== ADP-ribosylation factor (5565060) in Aedes aegypti [A0A6I8U3S3] ==

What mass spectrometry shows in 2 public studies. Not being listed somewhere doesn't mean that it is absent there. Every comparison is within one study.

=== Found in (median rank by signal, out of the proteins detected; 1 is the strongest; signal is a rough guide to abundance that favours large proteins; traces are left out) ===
  embryo (Aedes aegypti with Wolbachia pipientis)	rank 410 of 1000 (1 study)
  Aag-2 cells (Aedes aegypti with Chikungunya virus)	rank 840 of 1300 (1 study)
  Aag-2 cells	rank 900 of 1400 (1 study)
  testis (Aedes aegypti with Wolbachia pipientis)	rank 1200 of 2400 (1 study)